**PhiPVL ORF41-like protein (SAUSA300_1961) in Staphylococcus aureus**

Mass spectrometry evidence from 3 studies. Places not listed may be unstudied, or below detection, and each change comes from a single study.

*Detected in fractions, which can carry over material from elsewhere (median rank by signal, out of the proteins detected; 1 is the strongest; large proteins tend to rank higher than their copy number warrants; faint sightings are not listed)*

cultured cells, culture medium [no. 390 of 1400 (1 study)]

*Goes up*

Staphylococcus aureus USA300 Lac (JE2) cells | 6 µM L15 (5 h) vs DMSO | 7-fold (n=4)
Staphylococcus aureus JE2 (MRSA) cultures grown on agar | growth in milk vs growth on BHI | 1.9-fold (n=5)
Staphylococcus aureus JE2 (MRSA) cultures grown on agar | growth in milk vs growth on bovine serum | 3.1-fold (n=5)

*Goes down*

secreted proteins from Staphylococcus aureus USA300 LAC cultures grown in TSB | 6 h vs 3 h of growth | 9.1-fold (n=4)
secreted proteins from Staphylococcus aureus USA300 LAC cultures grown in TSB | 16 h vs 3 h of growth | quantified only in 3 h (n=4)